**Inactive rhomboid protein 1 (RHBDF1) in Homo sapiens**

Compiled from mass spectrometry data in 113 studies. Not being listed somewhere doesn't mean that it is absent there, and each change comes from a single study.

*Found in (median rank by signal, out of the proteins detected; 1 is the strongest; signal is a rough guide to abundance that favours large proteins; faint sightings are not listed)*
- soleus muscle	#720 of 5800 (1 study)
- synovial fibroblasts	#2000 of 6000 (1 study)
- valve interstitial cells	#2300 of 7600 (1 study)
- skin tumor	#2400 of 6500 (1 study)
- 1BR3-hTERT cells	#2900 of 7400 (1 study)
- intestinal organoid monolayers (Homo sapiens with microbial community)	#2900 of 6300 (1 study)
- MRC-5 cells	#2800 of 5900 (1 study)
- hepatic stellate cells	#3100 of 6400 (1 study)
- MRC-5 cells (Homo sapiens with Simian adenovirus Y25 with Severe acute respiratory syndrome coronavirus 2)	#3000 of 5900 (1 study)
- proximal tubular epithelial cells	#3100 of 6400 (1 study)
- bile duct	#2600 of 4600 (1 study)
- pancreas	#2900 of 5400 (2 studies, 2700 to 3100)
- iPSC-derived astrocytes	#3300 of 6800 (2 studies, 2200 to 4300)
- induced hepatocytes	#3100 of 5900 (1 study)
- MCF10A cells	#3300 of 6900 (2 studies, 2600 to 4000)
- MD55A3 cells	#3500 of 7700 (1 study)
- thoracic aorta	#3300 of 6800 (1 study)
- dermal fibroblasts	#3100 of 5800 (5 studies, 2100 to 4200)
- DKFZ-BT40 cells	#3200 of 5600 (1 study)
- liver	#3200 of 5800 (2 studies, 2800 to 3700)
- renal proximal tubular epithelial cells (Homo sapiens with BK polyomavirus)	#3400 of 6400 (1 study)
- mesenchymal stem cells	#3400 of 6300 (1 study)
- renal proximal tubular epithelial cells	#3500 of 6400 (1 study)
- bone marrow mesenchymal stromal cells	#3400 of 5800 (1 study)
- skin organoid epidermis	#3700 of 7100 (1 study)
- HUVEC	#3500 of 6000 (1 study)
- ARPE-19 cells	#4100 of 8300 (1 study)
- keratinocytes	#3000 of 4300 (1 study)
- synovial membrane	#3800 of 7000 (1 study)
- dermal microvascular endothelial cells	#3700 of 6500 (1 study)
- WM239A cells	#3900 of 7200 (1 study)
- MCF7 cells	#4200 of 8300 (3 studies, 2900 to 5100)
- DKFZ-BT66 cells	#3600 of 5700 (1 study)
- Merkel cell carcinoma xenograft tumor (Homo sapiens with Mus musculus)	#4900 of 11000 (1 study)
- pericytes	#3900 of 6500 (1 study)
- embryoid bodies	#4500 of 8900 (1 study)
- pericytes (Homo sapiens with Severe acute respiratory syndrome coronavirus 2)	#3900 of 6500 (1 study)
- pericytes (Homo sapiens with Human immunodeficiency virus 1 with Severe acute respiratory syndrome coronavirus 2)	#4000 of 6500 (1 study)
- glioblastoma cells	#4100 of 6900 (2 studies, 2200 to 6000)
- lentoid bodies	#4700 of 8700 (1 study)
- MCF7 and T47D cells	#4400 of 7400 (1 study)
- THP-1 macrophages (Homo sapiens with Vaccinia virus)	#4300 of 7200 (1 study)
- THP-1 macrophages	#4400 of 7100 (1 study)
- embryonic stem cells	#4900 of 8900 (1 study)
- mesangial cells	#4300 of 6800 (1 study)
- kidney tubular epithelial cells	#5100 of 9200 (1 study)
- colorectal tumor	#4800 of 8000 (2 studies, 3700 to 5900)
- skin fibroblasts	#4600 of 7300 (2 studies, 3800 to 5400)
- K029A cells	#4300 of 6300 (1 study)
- N/TERT-1 keratinocytes	#4500 of 6900 (1 study)
- HT-29 cells	#5200 of 9100 (3 studies, 4000 to 5900)
- induced pluripotent stem cells	#4300 of 6200 (1 study)
- A549 cells	#5300 of 9400 (2 studies, 4400 to 6100)
- AsPC-1 cells	#4500 of 6700 (1 study)
- articular chondrocytes	#4800 of 7200 (1 study)
- NCI-H1568 cells	#4800 of 7200 (1 study)
- U2OS cells	#5300 of 8700 (1 study)
- foreskin fibroblasts	#4900 of 7200 (1 study)
- SH-SY5Y cells	#5300 of 8400 (1 study)
- fibroblasts (Homo sapiens with Murine respirovirus)	#5000 of 7300 (1 study)
- lung endothelial cells	#5400 of 8500 (1 study)
- blood outgrowth endothelial cells	#5400 of 8300 (1 study)
- fibroblasts	#5100 of 7300 (1 study)
- HFFF-TERT fibroblasts (Homo sapiens with human cytomegalovirus)	#5100 of 7300 (1 study)
- BT-20 cells	#5400 of 8100 (1 study)
- kidney endothelial cells	#5700 of 8500 (1 study)
- MDA-MB-231 cells	#5800 of 8600 (2 studies, 5100 to 6600)
- cardiac endothelial cells	#5900 of 8400 (1 study)
- lung	#6400 of 9800 (2 studies, 5900 to 6900)
- Huh7 cells	#6300 of 9500 (2 studies, 5400 to 7200)
- MDA-MB-468 cells	#6800 of 11000 (1 study)
- iPSC-derived cardiomyocytes	#6900 of 11000 (1 study)
- LS180 cells	#7000 of 11000 (1 study)
- prostate cancer cells	#6700 of 9600 (1 study)

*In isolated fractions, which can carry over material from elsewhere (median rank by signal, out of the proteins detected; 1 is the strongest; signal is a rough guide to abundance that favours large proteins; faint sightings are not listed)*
- iPSC-derived astrocytes, extracellular vesicles	#1100 of 3600 (1 study)

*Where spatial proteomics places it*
- plasma membrane (UniProt gives endoplasmic reticulum and Golgi)	U2OS cells, THP-1 cells, A549 cells

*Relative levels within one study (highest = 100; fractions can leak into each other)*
- biliary tract cancer cell lines 100, pleura cancer cell lines 85, soft tissue cancer cell lines 77, kidney cancer cell lines 65, down to haematopoietic and lymphoid cancer cell lines 16
- T47D cells 100, HCC1419 cells 77, BT-20 cells 64, MDA-MB-157 cells 62, down to HCC38 cells 45
- HUVEC 100, iPSC-derived endothelial cells 24
- fractions of trophectoderm stem cells: extracellular vesicles 100, nanovesicles 11
- SNU-387 cells 100, PH5CH hepatocytes 32, HLE cells 31, SNU-182 cells 27, down to Hep3B cells 1
- SNU-387 cells 100, PH5CH cells 33, HLE cells 32, SNU-182 cells 27, down to Hep3B cells 1

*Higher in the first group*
- 6 Gy irradiation (48 h) vs untreated, in PBRM1 knockout cells, in human 1BR3-hTERT immortalized fibroblasts: 1.5-fold (n=2)
- osteogenic induction for 14 days vs growth medium (day 0), mock control cells, in human ASC/TERT1 adipose-derived mesenchymal stem cells carrying an empty vector: 2.1-fold (n=3)
- osteogenic induction for 14 days vs growth medium (day 0), control shRNA cells, in human ASC/TERT1 adipose-derived mesenchymal stem cells carrying a control shRNA vector: 2.1-fold (n=3)
- MG132 (from 2 h after infection) vs no MG132, in vaccinia virus infection at 12 h, in human HFFF-TERT fibroblasts: 1.4-fold (n=3)
- replicative senescent vs proliferative, in NP-40-insoluble fraction of human IMR90 lung fibroblasts: 1.7-fold (n=4)
- replicative senescent vs proliferative, in total lysate of human IMR90 lung fibroblasts: 1.5-fold (n=4)
- serum starvation (0.01% FBS, 1 day) vs complete medium, in proliferative early-passage human IMR90 lung fibroblasts: 1.7-fold (n=3)
- induced hepatocytes vs iPSCs, both control, in induced hepatocytes differentiated from human iPSCs in culture vs human induced pluripotent stem cells: 1.9-fold (n=5)
- day 7 of differentiation vs day 0 iPSCs, in human Ff-I01 iPSCs differentiated into hepatocyte-like cells in 2D culture: 2.2-fold (n=3)
- day 9 of differentiation vs day 0 iPSCs, in human Ff-I01 iPSCs differentiated into hepatocyte-like cells in 2D culture: 2.7-fold (n=3)
- day 11 of differentiation vs day 0 iPSCs, in human Ff-I01 iPSCs differentiated into hepatocyte-like cells in 2D culture: 3.1-fold (n=3)
- day 13 of differentiation vs day 0 iPSCs, in human Ff-I01 iPSCs differentiated into hepatocyte-like cells in 2D culture: 6.3-fold (n=3); this study has 2 more such comparisons
- pitavastatin (24 h) vs DMSO, in LacZ-expressing cells, in chronically BRAF-inhibitor adapted human K029A melanoma cells: 1.7-fold (n=3)
- 10 nM R1881 vs ethanol vehicle, in human LNCaP cells grown in charcoal-stripped serum medium: quantified only in R1881 (n=3)
- STARD7 shRNA knockdown vs control shRNA, in human MCF7 breast cancer cells: 2.5-fold (n=3)
- palbociclib (7 days) vs DMSO, in serum-containing medium, in human MDA-MB-231 breast cancer cells: 2.8-fold (n=2)
- palbociclib (7 days) vs DMSO, serum-free medium for the last 24 h, in human MDA-MB-231 breast cancer cells: 2-fold (n=3)
- 5 uM brequinar (24 h) vs DMSO, in human PaTu-8902 pancreatic cancer cells: 1.5-fold (n=3)
- 500 nM brequinar (24 h) vs DMSO, in human PaTu-8988T pancreatic cancer cells: 1.4-fold (n=3)
- 5 uM brequinar (24 h) vs DMSO, in human PaTu-8988T pancreatic cancer cells: 2.5-fold (n=3)
- olaparib plus abiraterone vs olaparib alone (24 h), in patient-derived organoids from metastatic prostate cancer (line B110L): 2.2-fold (n=2)
- day 3 vs day 0 of neuronal induction, 2D culture, in human ReNcell neural stem cells differentiated into neurons: 2.4-fold (n=2)
- day 8 vs day 0 of neuronal induction, 2D culture, in human ReNcell neural stem cells differentiated into neurons: 3.3-fold (n=2)
- day 18 vs day 0 of neuronal induction, 2D culture, in human ReNcell neural stem cells differentiated into neurons: 4-fold (n=2)
- day 3 vs day 0 of neuronal induction, 3D culture, in human ReNcell neural stem cells differentiated into neurons: 1.8-fold (n=2); this study has 2 more such comparisons
- palbociclib 6 days vs 2 days, in human RPE1 cells arrested in G1 with palbociclib: 1.6-fold (n=3)
- FT671 vs DMSO, undifferentiated, in human SH-SY5Y neuroblastoma cells: quantified only in Undiff FT671 (n=3)
- 1 nM R1881 for 28 h vs DMSO, in human VCaP prostate cancer cells after 2 days in hormone-deprived medium: 1.8-fold (n=3)
- aging vs control, in human WI-38 fibroblast cells: 1.8-fold

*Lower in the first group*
- hypoxia (1% O2, 1 week) vs normoxia (21% O2), in human HEK293 wild-type cells: quantified only in Normoxia (n=3)
- day 7 of neuronal induction vs undifferentiated iPSCs, in human iPSC-derived cells carrying doxycycline-inducible NGN2, cultured feeder-free: quantified only in iPSC (n=3)
- day 14 of neuronal induction vs undifferentiated iPSCs, in human iPSC-derived cells carrying doxycycline-inducible NGN2, cultured feeder-free: quantified only in iPSC (n=3)
- iPSC 201B7 vs parental dermal fibroblasts, in human induced pluripotent stem cells 201B7 vs human dermal fibroblasts HDF1388 in culture: quantified only in Fibroblasts (n=3)
- JC polyomavirus infection (day 14) vs mock infection, in small extracellular vesicles from the supernatant of human iPSC-derived astrocytes: 1.6-fold (n=4)
- JC polyomavirus infection (day 28) vs mock infection, in small extracellular vesicles from the supernatant of human iPSC-derived astrocytes: 2.1-fold (n=4)
- hepatocellular carcinoma vs intrahepatic cholangiocarcinoma on normal liver, in fresh-frozen tumour tissue from patients with liver or bile duct cancers: 4.7-fold (n=6)
- large cell neuroendocrine carcinoma vs adenocarcinoma, in early-stage non-small cell lung cancer tumours: 1.5-fold (n=10)
- rosiglitazone vs DMSO (8 days), in in vitro differentiated human SGBS adipocytes: 2-fold (n=3)
- 10 µM TBBPS vs DMSO (8 days), in in vitro differentiated human SGBS adipocytes: 1.5-fold (n=4)
- TBXT-inhibiting DARPin D4 vs control DARPin E3_5, both with non-targeting sgRNA, in human UM-Chor1 chordoma cells expressing Cas9: 1.5-fold (n=3)
- TBXT-inhibiting DARPin D4 vs control DARPin E3_5, both with IGFBP3 knockout, in human UM-Chor1 chordoma cells expressing Cas9: 1.5-fold (n=3)

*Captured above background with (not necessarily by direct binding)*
- mEGFP-SEC22B pull-down vs mEGFP alone pull-down, in GFP-Trap pull-downs from lentivirally transduced human HUVECs: quantified only in SEC22B-GFP (n=3)

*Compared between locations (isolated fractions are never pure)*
- density fraction 8 vs fraction 1, in extracellular vesicles isolated by density gradient from postmortem brain tissue of individuals with Alzheimer's disease: 3-fold lower (n=5)
- heavy EVs vs small EVs, in conditioned medium of human DiFi colorectal cancer cells grown in a 3D hollow-fiber bioreactor: quantified only in Small EVs (n=4)
- non-vesicular fraction vs small EVs, in conditioned medium of human DiFi colorectal cancer cells grown in a 3D hollow-fiber bioreactor: quantified only in Small EVs (n=4)
- foreskin fibroblasts vs HS980 embryonic stem cells, in Homo sapiens: 1.5-fold higher (n=3)
- hepatic stellate cells vs hepatocytes, in Homo sapiens: quantified only in Stellate cells (n=3)
- HepG2 cells vs PH5CH hepatocytes, in Homo sapiens: 6.4-fold lower (n=3)
- fibroblast-like synoviocytes vs mesenchymal stromal cells, in Homo sapiens: 3.3-fold higher (n=5)
- extracellular vesicles vs whole cell lysate, in Homo sapiens trophectoderm stem cells: 46-fold higher (n=6)

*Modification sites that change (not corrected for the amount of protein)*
- S283 phosphorylation (Q96CC6): vvDD-IL2 vaccinia virus infection vs mock, in human PANC-1 pancreatic carcinoma cells: 1.3-fold higher (n=4)
- S346 phosphorylation (Q96CC6): 10% serum (10 min) vs untreated, in human BT-474 cells: 47-fold higher (n=4)
- S346 phosphorylation (Q96CC6): VEGFA (5 min) vs untreated, in human coronary artery endothelial cells in culture: quantified only in VEGFA 5 min (n=4)
- S346 phosphorylation (Q96CC6): VEGFA (15 min) vs untreated, in human coronary artery endothelial cells in culture: quantified only in VEGFA 15 min (n=4)
- S346 phosphorylation (Q96CC6): 10% serum (10 min) vs untreated, in human DLD-1 cells: 7-fold higher (n=4)
- S346 phosphorylation (Q96CC6): 10% serum (10 min) vs untreated, in human HaCaT cells: 20-fold higher (n=4)
- S346 phosphorylation (Q96CC6): 10% serum (10 min) vs untreated, in human ML-1 cells: 5.1-fold higher (n=4)
- S346 phosphorylation (Q96CC6): trametinib (1 µM, 2 h) vs DMSO, in human WM239a melanoma cells stably expressing BRAF V600E: 11-fold lower (n=4)
- S346 phosphorylation (Q96CC6): 100 nM trametinib (2 h) vs DMSO, in human WM239a melanoma cells stably transfected with empty vector: 12-fold lower (n=4)
- S390 phosphorylation (Q96CC6): MRTX1257 (24 h) vs DMSO, in human NCI-H358 lung cancer cells: 1.6-fold lower (n=4)
- S390 phosphorylation (Q96CC6): MRTX1257 (72 h) vs DMSO, in human NCI-H358 lung cancer cells: 1.5-fold higher (n=4)
- S390 phosphorylation (Q96CC6): 500 nM HSND80 (4 h) vs DMSO, in human MDA-MB-231 breast cancer cells: 2.7-fold lower (n=4)
- S390 phosphorylation (Q96CC6): copanlisib plus subasumstat (24 h) vs vehicle control (24 h), in human pancreatic ductal adenocarcinoma cells: 1.9-fold higher (n=3)
- S390 phosphorylation (Q96CC6): 2 µM rosiglitazone vs solvent control, in differentiated human SGBS adipocytes at day 12: 5.3-fold lower (n=4)
- S390 phosphorylation (Q96CC6): differentiated adipocytes (solvent) vs preadipocytes, in differentiated human SGBS adipocytes at day 12 vs human SGBS preadipocytes: 45-fold higher (n=4)
- S390 phosphorylation (Q96CC6): 4 days vs 0 min of differentiation, in human pluripotent stem cells differentiating into cerebral organoids: 2-fold higher (n=4)
- S390 phosphorylation (Q96CC6): 8 days vs 0 min of differentiation, in human pluripotent stem cells differentiating into cerebral organoids: 3.3-fold higher (n=4)
- S49 phosphorylation (Q96CC6): 10% serum (10 min) vs untreated, in human BT-474 cells: 29-fold lower (n=4)
- S49 phosphorylation (Q96CC6): 10% serum (10 min) vs untreated, in human ML-1 cells: 140-fold higher (n=4)
- S51 phosphorylation (Q96CC6): 10% serum (10 min) vs untreated, in human DLD-1 cells: 3.9-fold lower (n=4)
- S51 phosphorylation (Q96CC6): advanced heart failure vs non-failing control, in left ventricle myocardium of adult humans: 2-fold higher (n=8)
- S51 phosphorylation (Q96CC6): monkeypox virus infection (12 h) vs mock, in human foreskin fibroblast HFF-1 cells: 2.4-fold higher (n=5)
- S51 phosphorylation (Q96CC6): differentiated adipocytes (solvent) vs preadipocytes, in differentiated human SGBS adipocytes at day 12 vs human SGBS preadipocytes: 6.5-fold higher (n=4)
- S60 phosphorylation (Q96CC6): 10% serum (10 min) vs untreated, in human BT-474 cells: 67-fold higher (n=4)
- S60 phosphorylation (Q96CC6): 2 µM rosiglitazone vs solvent control, in differentiated human SGBS adipocytes at day 12: quantified only in solvent (n=4)
- S60 phosphorylation (Q96CC6): differentiated adipocytes (solvent) vs preadipocytes, in differentiated human SGBS adipocytes at day 12 vs human SGBS preadipocytes: quantified only in solvent (n=4)
- S61 phosphorylation (Q96CC6): 10% serum (10 min) vs untreated, in human BT-474 cells: 3-fold higher (n=4)
- S61 phosphorylation (Q96CC6): 10% serum (10 min) vs untreated, in human cardiac myocytes (HCM) in culture: 1.7-fold higher (n=4)
- S61 phosphorylation (Q96CC6): 10% serum (10 min) vs untreated, in human HaCaT cells: 13-fold higher (n=4)
- S61 phosphorylation (Q96CC6): advanced heart failure vs non-failing control, in left ventricle myocardium of adult humans: 2.6-fold higher (n=8)
- S61 phosphorylation (Q96CC6): 2 µM rosiglitazone vs solvent control, in differentiated human SGBS adipocytes at day 12: 16-fold lower (n=4)
- S76 phosphorylation (Q96CC6): USP7 inhibitor (2 h) vs untreated, in human retinal pigment epithelial cells: 1.4-fold higher (n=3)
- S76 phosphorylation (Q96CC6): DYRK1B-SFB overexpression (doxycycline, 36 h) vs DYRK1B control line, in human RPE1 epithelial cells: 1.4-fold higher (n=2)
- S76 phosphorylation (Q96CC6): 4 days vs 0 min of differentiation, in human pluripotent stem cells differentiating into cerebral organoids: 1.8-fold higher (n=4)
- S76 phosphorylation (Q96CC6): 8 days vs 0 min of differentiation, in human pluripotent stem cells differentiating into cerebral organoids: 1.9-fold higher (n=4)
- S8 phosphorylation (Q96CC6): USP7 inhibitor (2 h) vs untreated, in human retinal pigment epithelial cells: 1.4-fold higher (n=3)
- S8 phosphorylation (Q96CC6): USP7 inhibitor (4 h) vs untreated, in human retinal pigment epithelial cells: 1.4-fold higher (n=2)
- S8 phosphorylation (Q96CC6): okadaic acid vs untreated, in human retinal pigment epithelial cells: 1.7-fold higher (n=3)
- S92 phosphorylation (Q96CC6): 10% serum (10 min) vs untreated, in human BT-474 cells: 1.9-fold lower (n=4)
- S92 phosphorylation (Q96CC6): 10% serum (10 min) vs untreated, in human cardiac myocytes (HCM) in culture: 1.9-fold lower (n=4)
- S92 phosphorylation (Q96CC6): 10% serum (10 min) vs untreated, in human DLD-1 cells: 2.4-fold lower (n=4)
- S92 phosphorylation (Q96CC6): 10% serum (10 min) vs untreated, in human ML-1 cells: 3.5-fold lower (n=4)
- T180 phosphorylation (Q96CC6): 10% serum (10 min) vs untreated, in human BT-474 cells: 9.6-fold higher (n=4)
- T180 phosphorylation (Q96CC6): 10% serum (10 min) vs untreated, in human HaCaT cells: 4.7-fold higher (n=4)
- T180 phosphorylation (Q96CC6): 10% serum (10 min) vs untreated, in human ML-1 cells: 2-fold higher (n=4)
- T180 and/or T183 phosphorylation (Q96CC6): cisplatin for 24 h vs untreated, V5 control cells, in human OVCAR5 ovarian cancer cells: quantified only in V5 cisplatin 24h (n=4)
- T183 phosphorylation (Q96CC6): 10% serum (10 min) vs untreated, in human cardiac myocytes (HCM) in culture: 2.3-fold higher (n=4)
- T183 phosphorylation (Q96CC6): 10% serum (10 min) vs untreated, in human ML-1 cells: 4.4-fold higher (n=4)
- T183 phosphorylation (Q96CC6): trametinib (1 µM, 2 h) vs DMSO, in human WM239a melanoma cells stably expressing BRAF V600E: 2.1-fold lower (n=4)
- T302 phosphorylation (Q96CC6): 10% serum (10 min) vs untreated, in human cardiac myocytes (HCM) in culture: 1.6-fold higher (n=4)
- T85 phosphorylation (Q96CC6): 10% serum (10 min) vs untreated, in human ML-1 cells: 3.9-fold higher (n=4)